**Equus caballus Protein-L-isoaspartate(D-aspartate) O-methyltransferase (PCMT1) [A0A3Q2HEG2]**

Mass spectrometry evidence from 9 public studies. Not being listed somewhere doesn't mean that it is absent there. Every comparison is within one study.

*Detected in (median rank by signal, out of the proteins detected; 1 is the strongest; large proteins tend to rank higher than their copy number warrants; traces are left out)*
- right ventricle  #250 of 4600 (1 study)
- left ventricle  #240 of 3600 (2 studies, 220 to 250)
- right atrium  #270 of 3900 (2 studies)
- left atrium  #270 of 3100 (3 studies, 250 to 290)
- common digital extensor tendon  #660 of 3800 (1 study)
- deep digital flexor tendon  #730 of 3900 (1 study)
- articular cartilage  #670 of 3000 (1 study)
- superficial digital flexor tendon  #870 of 4600 (1 study)
- seminal plasma  #310 of 550 (1 study)
- dental pulp  #390 of 880 (1 study)
- endometrium  #610 of 2000 (1 study)
- myofibroblasts  #1100 of 3200 (1 study)